Small ribosomal subunit protein uS5m (MRPS5), Homo sapiens [P82675] (entries 1 to 221 of 664)

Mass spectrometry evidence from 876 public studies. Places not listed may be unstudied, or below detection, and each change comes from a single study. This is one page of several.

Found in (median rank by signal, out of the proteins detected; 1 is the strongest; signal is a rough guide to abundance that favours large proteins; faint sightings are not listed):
Huh7 cells (Homo sapiens with MERS coronavirus)  rank 790 of 6900 (1 study)
KM12C cells  rank 790 of 6800 (1 study)
OV231 cells  rank 850 of 7200 (1 study)
N/TERT-1 keratinocytes  rank 840 of 6900 (1 study)
proximal tubular epithelial cells  rank 830 of 6400 (1 study)
interventricular septum  rank 780 of 5400 (1 study)
RC-K8 cells  rank 940 of 7800 (1 study)
lung microvascular endothelial cells  rank 740 of 4600 (1 study)
MCF7 and T47D cells  rank 1000 of 7400 (1 study)
SNU-423 cells  rank 940 of 6600 (1 study)
right atrium  rank 880 of 5200 (2 studies, 680 to 1100)
GSC456 glioblastoma stem cells  rank 1000 of 7000 (1 study)
limbal epithelial stem cells  rank 800 of 4100 (1 study)
KM12SM cells  rank 1000 of 6700 (1 study)
heart left ventricle  rank 1100 of 6800 (2 studies, 900 to 1200)
Huh7 cells (Homo sapiens with SARS coronavirus)  rank 1000 of 6500 (1 study)
Hep3B2.1-7 cells  rank 1100 of 6600 (1 study)
NCI-H23 cells  rank 1100 of 6100 (2 studies, 890 to 1300)
colorectal cancer organoids  rank 1100 of 6300 (2 studies, 730 to 1500)
pericytes  rank 1200 of 6500 (1 study)
differentiated neural progenitor cells  rank 1100 of 5900 (1 study)
tumor pericytes  rank 1100 of 5600 (1 study)
kidney tubular epithelial cells  rank 1400 of 9200 (1 study)
induced hepatocytes  rank 1100 of 5900 (1 study)
OCI-Ly1 cells  rank 1300 of 7900 (1 study)
Huh7 cells (Homo sapiens with Severe acute respiratory syndrome coronavirus 2)  rank 1200 of 5900 (2 studies, 1000 to 1300)
PLB-985 cells  rank 1200 of 5900 (1 study)
foreskin fibroblasts  rank 1300 of 7200 (1 study)
embryoid bodies  rank 1300 of 7200 (1 study)
left atrium  rank 1200 of 5300 (1 study)
prostate tumor orthograft (Homo sapiens with Mus musculus)  rank 870 of 3000 (1 study)
iPSC-derived endothelial cells  rank 1300 of 6700 (1 study)
H460 cells  rank 1300 of 6500 (1 study)
RH36 cells  rank 1100 of 4300 (1 study)
SK-N-SH cells (Homo sapiens with Severe acute respiratory syndrome coronavirus 2)  rank 1100 of 4600 (1 study)
PEO1 cells  rank 1300 of 6300 (1 study)
KM12 cells  rank 1200 of 5500 (2 studies, 810 to 1600)
BT-20 cells  rank 1500 of 8100 (1 study)
fibroblasts (Homo sapiens with Human betaherpesvirus 5)  rank 1400 of 6900 (1 study)
low-grade serous ovarian cancer cells  rank 960 of 3400 (1 study)
KMS-34 cells  rank 1100 of 4700 (1 study)
AC16 cells (Homo sapiens with Severe acute respiratory syndrome coronavirus 2)  rank 1100 of 4400 (1 study)
SCaBER cells  rank 1200 of 5400 (1 study)
luminal progenitor cells  rank 1300 of 5800 (1 study)
ML-2 cells  rank 1300 of 5800 (1 study)
CHP-212 cells  rank 750 of 1900 (1 study)
HaCaT cells (Homo sapiens with Human alphaherpesvirus 1)  rank 1300 of 5800 (1 study)
SK-BR-3 cells  rank 1300 of 5600 (3 studies, 1200 to 2400)
GP2d cells  rank 1400 of 6200 (1 study)
valve interstitial cells  rank 1500 of 7600 (1 study)
SK-MEL-2 cells  rank 1400 of 6600 (1 study)
ovarian clear cell carcinoma cells  rank 1400 of 6100 (1 study)
ME-1 cells  rank 1300 of 5800 (1 study)
mesangial cells  rank 1500 of 6800 (1 study)
iPSC-derived neural cells  rank 1600 of 8300 (1 study)
SIG-M5 cells  rank 1400 of 5800 (1 study)
293T cells (Homo sapiens with Severe acute respiratory syndrome coronavirus 2)  rank 1600 of 7600 (1 study)
HSC-6 cells  rank 1000 of 3200 (1 study)
low-grade serous ovarian carcinoma cell lines  rank 1300 of 5500 (1 study)
lymphoma cell lines  rank 1700 of 9100 (1 study)
SD-1 cells  rank 1400 of 5700 (1 study)
OV81.2 cells  rank 1500 of 7200 (1 study)
WM239A cells  rank 1500 of 7200 (1 study)
BT-549 cells  rank 1600 of 7200 (2 studies, 1300 to 1900)
prostate cancer cells  rank 1700 of 8400 (2 studies, 1400 to 2000)
KG-1 cells  rank 1500 of 6000 (1 study)
A549-hACE2 cells  rank 1500 of 6700 (1 study)
OCI-AML5 cells  rank 1400 of 5900 (1 study)
MM6 cells  rank 1500 of 5900 (1 study)
glioma stem cells  rank 1600 of 7000 (3 studies, 1500 to 2300)
pericytes (Homo sapiens with Severe acute respiratory syndrome coronavirus 2)  rank 1600 of 6500 (1 study)
SCC-25 cells  rank 1100 of 3300 (1 study)
pericytes (Homo sapiens with Human immunodeficiency virus 1 with Severe acute respiratory syndrome coronavirus 2)  rank 1600 of 6500 (1 study)
KG-1a cells  rank 1500 of 6000 (1 study)
NALM-6 cells  rank 1800 of 8100 (1 study)
A549-hACE2 cells (Homo sapiens with Severe acute respiratory syndrome coronavirus 2)  rank 1600 of 6700 (1 study)
SKM-1 cells  rank 1500 of 6000 (1 study)
Calu-3 cells  rank 1700 of 7400 (2 studies, 1400 to 2000)
T2 cells  rank 1400 of 4700 (1 study)
OKF6/TERT1 cells  rank 1300 of 4100 (1 study)
VCaP cells  rank 1700 of 7100 (1 study)
LS174T cells  rank 1600 of 6000 (1 study)
OECM-1 cells  rank 1700 of 6700 (1 study)
bladder cancer cell lines  rank 1400 of 4900 (1 study)
gastric cancer cell lines  rank 1800 of 7500 (1 study)
T-ALL cells  rank 1800 of 7500 (1 study)
Merkel cell carcinoma xenograft tumor (Homo sapiens with Mus musculus)  rank 2100 of 11000 (1 study)
A549 cells (Homo sapiens with Human adenovirus C serotype 5)  rank 1500 of 5600 (1 study)
cultured cancer cells  rank 1900 of 8300 (1 study)
LS1034 cells  rank 1800 of 7900 (1 study)
Flp-In T-REx 293 cells  rank 1900 of 8300 (1 study)
LUHMES cells  rank 1400 of 4700 (2 studies, 1200 to 1600)
OCI-AML2 cells  rank 1500 of 5200 (2 studies, 1500 to 1600)
glioblastoma stem cells  rank 1000 of 2500 (1 study)
kidney tubulointerstitium  rank 1700 of 6800 (1 study)
iPSC-derived dopaminergic neurons  rank 2000 of 8800 (1 study)
RMG-1 cells  rank 1100 of 2500 (1 study)
triple-negative breast cancer cells  rank 1000 of 2300 (1 study)
A549 cells (Homo sapiens with Simian adenovirus Y25 with Severe acute respiratory syndrome coronavirus 2)  rank 1700 of 6400 (1 study)
CD8+ CAR-T cells  rank 1700 of 6400 (1 study)
OMM2.3 cells  rank 1200 of 3300 (1 study)
Huh7 cells  rank 1800 of 7400 (9 studies, middle half 1300 to 3100)
Ewing sarcoma xenograft tumors (Homo sapiens with Mus musculus)  rank 1600 of 5600 (1 study)
breast tumor  rank 1600 of 5700 (2 studies, 1300 to 1900)
SeAx cells  rank 1300 of 3500 (1 study)
HEK293A cells  rank 1400 of 4400 (1 study)
HT-29 cells  rank 1900 of 7500 (5 studies, 370 to 3900)
A549 cells (Homo sapiens with Severe acute respiratory syndrome coronavirus 2)  rank 1700 of 6000 (2 studies, 1400 to 1900)
HEL cells  rank 1600 of 5500 (1 study)
iPSC-derived cardiac cells  rank 1800 of 6800 (1 study)
myocardium  rank 1200 of 2800 (1 study)
breast  rank 1700 of 5900 (1 study)
NB4 cells  rank 1700 of 6000 (1 study)
T24 cells  rank 1700 of 5700 (3 studies, 1600 to 4600)
Calu-3 cells (Homo sapiens with Severe acute respiratory syndrome coronavirus 2)  rank 1900 of 7400 (4 studies, 1400 to 2800)
SNU-C5 cells (Homo sapiens with Escherichia coli)  rank 2100 of 9100 (1 study)
Panc-1 cells  rank 1800 of 6600 (5 studies, 1500 to 2100)
GAMG cells  rank 1800 of 7000 (2 studies, 1700 to 2000)
JJN-3 cells  rank 2000 of 8400 (1 study)
MCF10A cells  rank 1800 of 6300 (7 studies, 900 to 3400)
HEK293T cells (Homo sapiens with Severe acute respiratory syndrome coronavirus 2)  rank 1600 of 5200 (1 study)
glioblastoma cells  rank 2100 of 8700 (2 studies, 1000 to 3100)
HMC3 cells  rank 2000 of 8100 (2 studies, 1400 to 2600)
K562 cells  rank 1800 of 6200 (20 studies, middle half 1400 to 2100)
A431 cells  rank 2000 of 7900 (3 studies, 1200 to 2900)
PL-21 cells  rank 1700 of 5700 (1 study)
Mono-Mac-6 cells  rank 1700 of 6000 (1 study)
prefrontal cortex  rank 2100 of 8500 (1 study)
MDA-MB-435 cells  rank 1000 of 2000 (1 study)
QBI-293 cells  rank 1900 of 7000 (1 study)
iPSC-derived astrocytes  rank 1900 of 6800 (4 studies, 1800 to 3000)
VL-17A cells  rank 1800 of 6100 (1 study)
HLE-B3 cells  rank 1600 of 4600 (1 study)
NCI-H2030 cells  rank 1700 of 5600 (2 studies, 1200 to 2200)
glioblastoma primary cells  rank 1300 of 3200 (1 study)
SW1990 cells  rank 1900 of 7000 (1 study)
HepG2 cells  rank 1900 of 6400 (18 studies, middle half 1400 to 2100)
HSMM-C3 cells  rank 1500 of 4100 (1 study)
pancreatic neuroendocrine neoplasm  rank 1900 of 7000 (1 study)
H441 cells  rank 2000 of 7600 (3 studies, 1800 to 3300)
Caco-2 cells  rank 1800 of 5700 (4 studies, 1400 to 3800)
fibroblasts  rank 2000 of 7000 (4 studies, 1800 to 3200)
prostate cancer organoids  rank 2000 of 7100 (1 study)
heart  rank 1500 of 4200 (3 studies, 1200 to 1800)
U-87 MG cells  rank 2000 of 7400 (3 studies, 1500 to 3600)
293T cells  rank 1700 of 5400 (2 studies, 1500 to 2000)
aortic smooth muscle cells  rank 1700 of 5300 (1 study)
testis  rank 1800 of 5700 (1 study)
HPAC cells  rank 1900 of 6100 (1 study)
C3A cells  rank 1400 of 3400 (1 study)
colon organoids  rank 2100 of 7500 (1 study)
SNU-C5 cells  rank 2100 of 8000 (1 study)
MD55A3 cells  rank 2100 of 7700 (1 study)
A673 cells  rank 1800 of 5900 (2 studies, 1500 to 2200)
HaCaT cells  rank 2000 of 7100 (4 studies, 1400 to 4000)
HFFF-TERT fibroblasts (Homo sapiens with Human betaherpesvirus 5)  rank 2000 of 7000 (2 studies, 2000 to 2100)
LNCaP AI cells  rank 2000 of 6700 (1 study)
pluripotent stem cells  rank 1800 of 5600 (1 study)
iPSC-derived astrocytes (Homo sapiens with JC polyomavirus)  rank 2100 of 7600 (1 study)
SK-MEL-28 cells  rank 2000 of 7000 (2 studies, 1700 to 2300)
rectal cancer  rank 1500 of 4000 (1 study)
U2OS cells  rank 1700 of 5200 (18 studies, middle half 1300 to 2300)
A549 cells  rank 1900 of 6500 (24 studies, middle half 1600 to 2500)
A549 cells (Homo sapiens with Influenza A virus)  rank 2000 of 7100 (4 studies, 1200 to 2600)
Kasumi-1 cells  rank 1600 of 4500 (3 studies, 1500 to 1900)
BxPC-3 cells  rank 1400 of 3400 (2 studies)
NCI-H292 cells  rank 1100 of 2000 (1 study)
colon goblet cells  rank 2000 of 6800 (1 study)
PSN1 cells  rank 2300 of 8900 (1 study)
HEL92.1.7 cells  rank 1900 of 5800 (1 study)
RKO cells  rank 1900 of 5900 (7 studies, 1300 to 2800)
MDA-MB-468 cells  rank 1900 of 6200 (4 studies, 1700 to 2200)
SK-HEP-1 cells  rank 1500 of 3600 (1 study)
transplanted colon organoids  rank 1700 of 4700 (1 study)
astrocytes (Homo sapiens with Human immunodeficiency virus 1 with Severe acute respiratory syndrome coronavirus 2)  rank 1800 of 5600 (1 study)
KM12L4a cells  rank 1900 of 5600 (1 study)
Ewing sarcoma cells  rank 2100 of 7300 (1 study)
KBM-7 cells  rank 2200 of 7500 (1 study)
OVCAR-8 cells  rank 2000 of 6300 (2 studies, 1200 to 2800)
MV4-11 cells  rank 2000 of 6700 (5 studies, 1500 to 3600)
bone marrow plasma cells  rank 1800 of 4900 (2 studies, 1300 to 2200)
MRC-5 cells (Homo sapiens with Simian adenovirus Y25 with Severe acute respiratory syndrome coronavirus 2)  rank 1900 of 5900 (1 study)
NCI-H929 cells  rank 2300 of 8500 (1 study)
MM.1S cells  rank 1900 of 5900 (7 studies, 1300 to 2800)
KYSE-270 cells  rank 2300 of 8300 (1 study)
RS4;11 cells  rank 1900 of 5800 (1 study)
nasal mucosa  rank 1600 of 4000 (1 study)
TEX cells  rank 2100 of 6800 (1 study)
MCF-7 cells  rank 2000 of 6100 (22 studies, middle half 1600 to 2300)
fibroblasts (Homo sapiens with Murine respirovirus)  rank 2200 of 7300 (1 study)
143B cells  rank 1700 of 4500 (1 study)
SW480 cells  rank 2200 of 7400 (6 studies, 980 to 3500)
iPSC-derived neuronal cells  rank 2200 of 7600 (1 study)
MRC-5 cells  rank 2000 of 5900 (1 study)
HEK293 cells  rank 2100 of 6600 (39 studies, middle half 1700 to 2600)
RPE1 cells  rank 1700 of 4600 (3 studies, 1400 to 2700)
EOL-1 cells  rank 2000 of 5900 (1 study)
LNCaP cells  rank 2000 of 6100 (6 studies, 610 to 2600)
U937 cells  rank 2000 of 5800 (5 studies, 1400 to 2600)
iPSC-derived cardiomyocytes  rank 2000 of 6100 (6 studies, 1000 to 3000)
astrocytes (Homo sapiens with Severe acute respiratory syndrome coronavirus 2)  rank 1900 of 5600 (1 study)
iPSC-derived cardioids  rank 1700 of 4600 (1 study)
melanoma  rank 2200 of 7300 (1 study)
TIG-3 cells  rank 2100 of 6700 (1 study)
Ishikawa cells  rank 1900 of 5400 (2 studies, 1500 to 2300)
induced neurons  rank 2300 of 7600 (3 studies, 1600 to 3400)
HCT116 cells  rank 2000 of 5700 (28 studies, middle half 1600 to 2400)
NCI-H660 cells  rank 2500 of 9500 (1 study)
SW620 cells  rank 2100 of 6800 (3 studies, 1100 to 2300)
cancer cell lines  rank 2200 of 6900 (2 studies, 1500 to 2900)
LS180 cells  rank 2700 of 11000 (1 study)
SU.86.86 cells  rank 2300 of 7900 (1 study)
induced pluripotent stem cells  rank 2300 of 7700 (15 studies, middle half 1600 to 2700)
Ramos cells  rank 2000 of 5500 (4 studies, 1200 to 2200)
stem cell-derived cerebral organoids  rank 2000 of 5600 (1 study)
HBEC3-KT cells  rank 1800 of 4600 (1 study)
patient-derived glioblastoma cells  rank 1700 of 4100 (1 study)
mobilized peripheral blood CD34+ cells  rank 2400 of 8300 (1 study)
HAP1 cells  rank 2300 of 7100 (11 studies, middle half 1900 to 2500)
H1299 cells  rank 2300 of 7300 (3 studies, 1800 to 2600)
BLM cells  rank 2400 of 7700 (1 study)